# Regulator of G-protein signaling 14 (Rgs14) in Rattus norvegicus

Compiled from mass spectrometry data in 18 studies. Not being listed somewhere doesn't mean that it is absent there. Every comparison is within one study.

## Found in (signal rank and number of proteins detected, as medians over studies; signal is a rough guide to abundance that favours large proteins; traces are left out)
* hippocampus | #1600 of 4800 (7 studies, 1000 to 2500)
* visual cortex | #1100 of 1900 (1 study)
* lateral septum | #1700 of 3800 (1 study)
* medial amygdala | #1900 of 4500 (1 study)
* medial prefrontal cortex | #2000 of 4500 (1 study)
* frontal cortex | #2400 of 5800 (2 studies, 2000 to 2800)
* nucleus accumbens | #2800 of 5900 (2 studies, 1700 to 3900)
* cerebral cortex | #2300 of 3900 (1 study)
* brain | #3200 of 6100 (2 studies, 2300 to 4100)
* NR8383 cells | #3900 of 6000 (1 study)

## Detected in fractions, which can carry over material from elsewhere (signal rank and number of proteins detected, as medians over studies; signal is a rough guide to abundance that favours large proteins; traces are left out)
* frontal cortex, synaptosomes | #1600 of 6700 (1 study)

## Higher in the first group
* 3 h after oleic acid vs before treatment [lung tissue of rats]: 2× (n=3)
* 6 h after oleic acid vs before treatment [lung tissue of rats]: 1.8× (n=3)

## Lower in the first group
* NHE6 knockout vs wild type [hippocampus of 8.5-month-old male rats]: 1.4× (n=7)